# NVIE_024550 – Dodecin domain-containing protein in Nitrososphaera viennensis

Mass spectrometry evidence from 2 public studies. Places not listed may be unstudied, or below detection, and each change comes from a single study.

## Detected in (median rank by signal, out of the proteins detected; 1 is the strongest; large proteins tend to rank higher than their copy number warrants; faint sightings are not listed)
* cultured cells; no. 510 of 1100 (2 studies, 400 to 610)

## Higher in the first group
* Nitrososphaera viennensis strain EN76 cultures | 0 mM vs 0.25 mM inorganic carbon, with pyruvate | 1.6× (n=5)

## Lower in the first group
* Nitrososphaera viennensis strain EN76 cultures | 0.1 mM vs 2 mM inorganic carbon, with catalase | 1.7× (n=9)